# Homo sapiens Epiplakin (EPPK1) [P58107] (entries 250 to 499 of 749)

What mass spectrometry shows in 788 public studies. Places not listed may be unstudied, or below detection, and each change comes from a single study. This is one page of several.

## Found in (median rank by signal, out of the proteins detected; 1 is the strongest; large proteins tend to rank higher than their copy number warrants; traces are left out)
  colon cancer cells  #1400 of 6100 (1 study)
  pancreatic β-like cell spheroids  #880 of 2400 (1 study)
  fibroblasts (Homo sapiens with Murine respirovirus)  #1600 of 7300 (1 study)
  fibroblasts (Homo sapiens with human cytomegalovirus)  #1500 of 6600 (1 study)
  anus  #920 of 2600 (1 study)
  dental pulp stem cells  #1200 of 4400 (1 study)
  SK-OV-3 cells  #1300 of 4900 (2 studies, 31 to 2500)
  NCI-H1975 cells  #1400 of 5500 (2 studies, 830 to 1900)
  SK-MEL-28 cells  #1900 of 11000 (1 study)
  metastatic tumor  #850 of 2100 (1 study)
  tear fluid  #980 of 2800 (4 studies, 840 to 1400)
  MDA-MB-231 cells  #1300 of 4700 (11 studies, middle half 400 to 2500)
  exocrine pancreas  #1400 of 5800 (2 studies, 20 to 2900)
  H1975 cells  #1100 of 3000 (1 study)
  fibroblasts  #1600 of 7000 (2 studies, 1600 to 1700)
  mammary xenograft tumor (Homo sapiens with Mus musculus)  #1800 of 8100 (1 study)
  K562 cells  #1500 of 6200 (20 studies, middle half 1200 to 2200)
  iPSC-derived retinal pigment epithelium  #1700 of 7600 (1 study)
  HK-2 cells  #1400 of 4600 (2 studies, 700 to 2000)
  cancer-associated fibroblasts  #1600 of 6400 (1 study)
  HFFF-TERT fibroblasts  #1700 of 6900 (2 studies, 1100 to 2200)
  rectal cancer  #1300 of 4000 (1 study)
  HFFF-TERT fibroblasts (Homo sapiens with Vaccinia virus)  #1700 of 6900 (2 studies, 1100 to 2300)
  1411H cells  #930 of 2100 (1 study)
  MO3.13 cells  #830 of 1600 (1 study)
  lung adenocarcinoma cells  #1800 of 7100 (2 studies, 170 to 3300)
  Purkinje cells  #1200 of 3400 (1 study)
  VCaP cells  #1700 of 6300 (2 studies, 1200 to 2100)
  CD3+ T cells  #1200 of 3100 (1 study)
  H460 cells  #1700 of 6500 (1 study)
  gingival crevicular fluid (Homo sapiens with microbial community)  #1100 of 2500 (1 study)
  hepatic stellate cells  #1700 of 6400 (1 study)
  prostate  #1500 of 4700 (2 studies, 760 to 2200)
  786-O cells  #860 of 1600 (1 study)
  mature monocyte-derived dendritic cells (Homo sapiens with human herpesvirus 2)  #1300 of 3800 (1 study)
  astrocytes  #1600 of 5600 (1 study)
  mature monocyte-derived dendritic cells (Homo sapiens with human herpesvirus 1)  #1300 of 3800 (1 study)
  dental plaque (microbial community with Homo sapiens)  #1100 of 2500 (1 study)
  H441 cells  #1900 of 7600 (3 studies, 370 to 3400)
  fibroblasts (Homo sapiens with Human betaherpesvirus 5)  #1800 of 6900 (1 study)
  Huh-7 Lunet cells  #1200 of 2700 (1 study)
  colon submucosa/wall  #1200 of 3000 (1 study)
  OVCAR-3 cells  #2000 of 7300 (3 studies, 550 to 3300)
  maternal-fetal contact region  #800 of 1200 (1 study)
  regulatory T cells  #1300 of 3100 (1 study)
  iPSC-derived cardiomyocytes  #1600 of 4700 (6 studies, 640 to 4100)
  gastric tumor tissue immune cells  #940 of 1600 (1 study)
  monocyte-derived mature dendritic cells (Homo sapiens with Human alphaherpesvirus 1)  #1400 of 3900 (1 study)
  mesangial cells  #1900 of 6800 (1 study)
  Huh1 cells  #1800 of 5900 (2 studies, 55 to 3500)
  SNU-423 cells  #1900 of 6600 (1 study)
  1321N1 cells  #2500 of 11000 (1 study)
  heart left ventricle  #1500 of 4000 (2 studies, 810 to 2200)
  monocyte-derived mature dendritic cells (Homo sapiens with Human alphaherpesvirus 2)  #1500 of 3900 (1 study)
  pancreas  #1900 of 6200 (3 studies, 320 to 2800)
  skin fibroblasts  #1600 of 4500 (3 studies, 740 to 3600)
  hippocampus  #1800 of 5300 (1 study)
  monocyte-derived mature dendritic cells  #1500 of 3900 (1 study)
  mature monocyte-derived dendritic cells  #1500 of 3800 (1 study)
  prostate cancer organoids  #2100 of 7100 (1 study)
  HUVEC-CS cells  #1900 of 5900 (1 study)
  stem cell-derived islets  #1700 of 4700 (1 study)
  prostate cancer cells  #2100 of 7100 (3 studies, 890 to 2800)
  C3A cells  #1500 of 3400 (1 study)
  SW480 and SW620 cells  #1500 of 3700 (1 study)
  pancreatic ductal adenocarcinoma cells  #950 of 1400 (1 study)
  liver  #1700 of 4600 (7 studies, 660 to 3000)
  astrocytes (Homo sapiens with Human immunodeficiency virus 1 with Severe acute respiratory syndrome coronavirus 2)  #1900 of 5600 (1 study)
  blastocyst  #2000 of 5800 (1 study)
  left atrium  #1900 of 5300 (1 study)
  cerebral organoids  #2100 of 6500 (6 studies, 1000 to 3900)
  MFM223 and MDA-MB-231 cells  #2200 of 6900 (1 study)
  peripheral blood mononuclear cells  #2000 of 5900 (3 studies, 1000 to 2500)
  iPSC-derived cardiomyocyte differentiation culture  #1700 of 4400 (1 study)
  HepaRG cells  #1300 of 2300 (2 studies, 1200 to 1300)
  CA1 region of hippocampus  #1900 of 5300 (1 study)
  AsPC-1 cells  #1700 of 4000 (1 study)
  astrocytes (Homo sapiens with Severe acute respiratory syndrome coronavirus 2)  #2000 of 5600 (1 study)
  A2780 cells  #2200 of 6300 (2 studies, 130 to 4200)
  CD8+ T cells  #1400 of 2600 (1 study)
  neural progenitor cells  #1300 of 2200 (3 studies, 880 to 5000)
  pancreatic neuroendocrine neoplasm  #2300 of 7000 (1 study)
  Ewing sarcoma xenograft tumors (Homo sapiens with Mus musculus)  #2100 of 5600 (1 study)
  LNCaP-abl cells  #1200 of 1900 (1 study)
  HSC-6 cells  #1600 of 3200 (1 study)
  NT2-D1 cells  #1900 of 4800 (1 study)
  synovial fibroblasts  #2100 of 6000 (1 study)
  amniotic fluid cells  #1300 of 2200 (2 studies, 1200 to 1500)
  monocytes  #1700 of 3900 (1 study)
  iPSC-derived myoblasts  #2100 of 5700 (1 study)
  PL45 cells  #1400 of 2500 (1 study)
  K029A cells  #2200 of 6300 (1 study)
  NALM-6 cells  #2500 of 8100 (1 study)
  tonsil  #1700 of 3600 (2 studies, 1400 to 1900)
  CD4+ T cells  #2000 of 5200 (2 studies, 1200 to 2900)
  ovary  #1300 of 2300 (1 study)
  bile duct  #1900 of 4600 (1 study)
  kidney  #1800 of 4200 (4 studies, 400 to 2300)
  pancreatic stellate cells  #1800 of 4200 (1 study)
  hepatocyte spheroids  #1600 of 3200 (3 studies, 870 to 1700)
  iPSC-derived astrocytes (Homo sapiens with JC polyomavirus)  #2500 of 7600 (1 study)
  ABC-1 cells  #1700 of 3300 (1 study)
  PNT1A cells  #2100 of 5300 (1 study)
  KM12 cells  #2400 of 6700 (1 study)
  stem cell-derived cardiomyocyte aggregates  #1800 of 4000 (1 study)
  right atrium  #2100 of 5300 (1 study)
  HEK293T cells  #2400 of 6400 (24 studies, middle half 1300 to 3200)
  OECM-1 cells  #2400 of 6700 (1 study)
  visceral adipose tissue  #1400 of 2300 (1 study)
  thyroid gland  #1900 of 4100 (2 studies, 880 to 2900)
  CD8+ CAR-T cells  #2400 of 6400 (1 study)
  SH-SY5Y cells  #2800 of 8700 (5 studies, 1100 to 4200)
  Capan-2 cells  #2100 of 4900 (1 study)
  RCC4 cells  #2400 of 6300 (1 study)
  iPSC-derived endothelial cells  #2500 of 6700 (1 study)
  cortical neurons  #1400 of 2200 (1 study)
  RPE1 cells  #1700 of 3000 (1 study)
  SW1463 cells  #2900 of 8600 (1 study)
  Huh7 xenograft tumor (Homo sapiens with Mus musculus)  #2100 of 4400 (1 study)
  hepatocytes  #2300 of 5100 (3 studies, 1800 to 2400)
  PC-3 and PC-3M cells  #1600 of 2600 (1 study)
  differentiated neurons  #1800 of 3200 (1 study)
  iris  #1700 of 2800 (1 study)
  spleen  #1900 of 3200 (1 study)
  HEK293A cells  #2200 of 4400 (1 study)
  A375 cells  #2400 of 5200 (3 studies, 2000 to 2800)
  aortic smooth muscle cells  #2400 of 5300 (1 study)
  pancreatic islets  #2500 of 5800 (2 studies, 560 to 4500)
  cardiac organoids  #2400 of 5000 (2 studies, 1900 to 2800)
  DLD-1 cells  #2700 of 6600 (5 studies, 1800 to 3800)
  sperm  #2400 of 5000 (3 studies, 810 to 3200)
  kidney organoids  #2100 of 3800 (2 studies, 1800 to 2400)
  A673 cells  #2600 of 5900 (2 studies, 1300 to 4000)
  bone marrow mesenchymal stromal cells  #2600 of 5800 (1 study)
  foreskin fibroblasts  #2900 of 7200 (1 study)
  MDA-MB-415 cells  #2200 of 4000 (1 study)
  Burkitt lymphoma tumor  #2400 of 4900 (1 study)
  adrenal gland  #2500 of 4900 (2 studies, 1600 to 3300)
  HPNE cells  #2500 of 4900 (1 study)
  SW480 cells  #2900 of 6900 (7 studies, 120 to 5800)
  blood neutrophils  #2400 of 4500 (3 studies, 2200 to 2900)
  HT-1080 cells  #3300 of 8200 (1 study)
  TT cells  #3200 of 8100 (1 study)
  epithelial cells  #1900 of 2900 (1 study)
  iPSC-derived midbrain progenitor cells  #3000 of 6700 (1 study)
  HMC3 cells  #3300 of 8200 (1 study)
  induced neurons  #3200 of 7600 (3 studies, 1900 to 5000)
  iPSC-derived neurons  #3200 of 7500 (4 studies, 2300 to 3700)
  CuFi-5 cells  #2200 of 3700 (1 study)
  HCT-15 cells  #2700 of 5400 (1 study)
  SUM159PT cells  #2800 of 5600 (3 studies, 460 to 3300)
  OE19 cells  #2100 of 3200 (1 study)
  PC-3 cells  #2700 of 5200 (7 studies, 46 to 3500)
  intermediate monocytes  #2400 of 4100 (1 study)
  KM12L4a cells  #2800 of 5600 (1 study)
  Merkel cell carcinoma xenograft tumor (Homo sapiens with Mus musculus)  #3900 of 11000 (1 study)
  GAMG cells  #3100 of 6600 (1 study)
  skin tumor  #3100 of 6500 (1 study)
  granulosa cells  #2700 of 4600 (1 study)
  substantia nigra  #2900 of 5200 (1 study)
  HCC1937 cells  #2500 of 4100 (1 study)
  SW620 cells  #3600 of 7900 (1 study)
  midbrain organoids  #3200 of 6300 (1 study)
  induced regulatory T cells  #2400 of 3500 (1 study)
  Mast97 cells  #3800 of 8700 (1 study)
  acute myeloid leukemia cells  #2700 of 4300 (1 study)
  Kasumi-1 cells  #2700 of 4500 (1 study)
  liver sinusoidal endothelial cells  #3400 of 6800 (1 study)
  A1847 cells  #2700 of 4400 (1 study)
  PEO1 cells  #3300 of 6300 (1 study)
  cultured cancer cells  #3800 of 8300 (1 study)
  HEK293T cells (Homo sapiens with Severe acute respiratory syndrome coronavirus 2)  #3100 of 5200 (1 study)
  Ewing sarcoma cells  #3700 of 7300 (1 study)
  Jurkat cells  #3800 of 7500 (3 studies, 2000 to 5200)
  HLE-B3 cells  #3000 of 4600 (1 study)
  KCNR cells  #4200 of 8700 (1 study)
  THP-1 macrophages  #3800 of 7100 (1 study)
  OV81.2 cells  #3900 of 7200 (1 study)
  RKO cells  #3900 of 7300 (1 study)
  giant cell tumor of bone cells  #3900 of 7000 (1 study)
  mesenchymal stem cells  #3800 of 6800 (1 study)
  HUVEC  #3900 of 6800 (2 studies, 2500 to 5300)
  A549 cells (Homo sapiens with Influenza B virus)  #3400 of 5300 (1 study)
  cortical organoids  #3700 of 6100 (1 study)
  MAST109 cells  #4500 of 8700 (1 study)
  THP-1 macrophages (Homo sapiens with Vaccinia virus)  #4100 of 7200 (1 study)
  osteosarcoma cells  #4100 of 7100 (1 study)
  PANC-1 cells  #4300 of 7800 (3 studies, 2900 to 4500)
  NCI-H2030 cells  #3500 of 5000 (1 study)
  germinal vesicle oocytes  #3900 of 6000 (1 study)
  iPSC-derived neural cells  #4900 of 8300 (1 study)
  OVCAR-8 cells  #4500 of 6600 (1 study)
  bone marrow mesenchymal stem cells  #4700 of 7100 (1 study)
  valve interstitial cells  #4900 of 7600 (1 study)
  PSN1 cells  #5300 of 8900 (1 study)
  EBC-1 cells  #4800 of 7100 (1 study)
  LPS141 cells  #5400 of 8200 (1 study)
  prefrontal cortex  #5600 of 8500 (1 study)
  U2OS cells  #5800 of 8700 (3 studies, 4900 to 6700)
  iPSC-derived dopaminergic neurons  #6000 of 8800 (1 study)

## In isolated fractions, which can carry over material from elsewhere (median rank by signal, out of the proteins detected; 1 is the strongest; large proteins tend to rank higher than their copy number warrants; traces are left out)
  NCI-H358 tumoroids, extracellular matrix extract  #3 of 2500 (1 study)
  NCI-H358 cells in decellularized lung scaffold, extracellular matrix extract (Homo sapiens with Rattus norvegicus)  #6 of 3000 (1 study)
  SK-BR-3 cells, membranes  #6 of 2500 (1 study)
  skin, soluble ECM extract  #13 of 700 (1 study)
  Huh7 cells, nucleus  #95 of 4200 (1 study)
  K562 cells, lysosomal insoluble fraction  #100 of 3600 (1 study)
  HEK293 cells, cytosol  #110 of 3500 (1 study)
  MIHA cells, extracellular vesicles  #94 of 1800 (1 study)
  OE21 cells, culture medium  #79 of 1200 (1 study)
  keratinocytes, integrin adhesion complexes  #87 of 1500 (1 study)
  Huh7 cells, cytoplasm  #180 of 5700 (1 study)
  MCF-7 cells, extracellular vesicles  #140 of 2100 (3 studies, 93 to 450)
  LAPC-4 cells, extracellular vesicles  #300 of 5600 (1 study)
  HaCaT cells, cell surface  #150 of 1100 (1 study)
  PC-3 cells, extracellular vesicles  #280 of 3600 (1 study)
  K562 cells, lysosomes  #290 of 3700 (1 study)
  bronchial epithelial cells, mucus  #320 of 4000 (1 study)
  HEK293F cells, cytoplasm  #380 of 5700 (1 study)
  MCF7 cells, nucleus  #170 of 980 (1 study)
  MRC-5 cells, membranes  #180 of 870 (1 study)
  HCT116 cells, nucleus  #410 of 3700 (2 studies, 380 to 440)
  HEK293 cells, soluble fraction  #450 of 4300 (1 study)
  HBEC34-KT cells, culture medium  #490 of 5000 (1 study)
  plasma cells, cell surface  #430 of 3500 (1 study)
  nasal epithelial cells, mucus  #460 of 4000 (1 study)
  HEK293 cells, chromatin  #500 of 4500 (1 study)
  HCT116 cells, cytoplasm  #460 of 3200 (1 study)
  HEK293 cells, polysome fractions 11-20  #410 of 2300 (1 study)
  HEK293T cells, FUS droplets  #440 of 2400 (1 study)
  HAP1 cells, mitochondria  #480 of 2700 (1 study)
  LNCaP cells, extracellular vesicles  #600 of 3800 (1 study)
  Expi293F cells, extracellular vesicles  #520 of 2900 (1 study)
  COLO 205 cells, extracellular vesicles  #450 of 2100 (1 study)
  PNT2 cells, membranes  #550 of 3000 (1 study)
  HEK293 cells, Sarkosyl-soluble fraction  #580 of 3300 (1 study)
  HEK293F cells, nucleus  #740 of 5100 (1 study)
  BxPC-3 cells, culture medium  #540 of 2600 (1 study)
  Caco-2 cells, membranes  #550 of 2600 (1 study)
  PC-3 cells, membranes  #760 of 4600 (1 study)
  LS1034 cells, culture medium  #860 of 5700 (1 study)
  Jurkat cells, nucleus  #500 of 1900 (1 study)
  liver, RIPA-insoluble fraction  #450 of 1600 (1 study)
  16HBE14o- cells, microvesicles  #730 of 3800 (1 study)
  K562 cells, NP-40-soluble fraction  #870 of 5400 (1 study)
  T47D cells, mitochondria  #540 of 2100 (1 study)
  MDA-MB-231 cells, mitochondria  #590 of 2100 (1 study)
  HEK293 cells, mitochondria  #960 of 5000 (2 studies, 840 to 1100)
  colorectal cancer organoids, culture medium  #900 of 3700 (1 study)
  hippocampus, RIPA buffer extract  #960 of 4200 (1 study)
  brain white matter, myelin  #1300 of 4600 (1 study)